Arabidopsis thaliana COG7 – Conserved oligomeric Golgi complex subunit 7

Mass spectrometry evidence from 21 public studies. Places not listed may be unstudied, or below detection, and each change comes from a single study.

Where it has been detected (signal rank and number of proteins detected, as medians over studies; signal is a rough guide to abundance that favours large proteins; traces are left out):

cell suspension culture [rank 1500 of 4800 (1 study)]
seed [rank 2100 of 7800 (1 study)]
leaf epidermis [rank 1800 of 3700 (1 study)]
seedling [rank 2100 of 5100 (8 studies, middle half 1900 to 3100)]
cultured cells [rank 2200 of 5100 (2 studies, 1800 to 2500)]
leaf epidermis (Arabidopsis thaliana with Fusarium graminearum) [rank 1800 of 3600 (1 study)]
mature pollen [rank 2200 of 3700 (1 study)]
root [rank 3000 of 6600 (5 studies, 2500 to 4500)]
whole plant [rank 4100 of 6300 (3 studies, 3200 to 5400)]

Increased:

nitrogen starvation vs control with nitrogen, in atg5 knockout [Arabidopsis thaliana plants]: 2.4× (n=4)
nitrogen starvation vs control with nitrogen, in atg8 nine-gene mutant [Arabidopsis thaliana plants]: 2.1× (n=4)

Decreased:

carbon starvation vs control with carbon [Arabidopsis thaliana Col-0 plants]: 1.8× (n=4)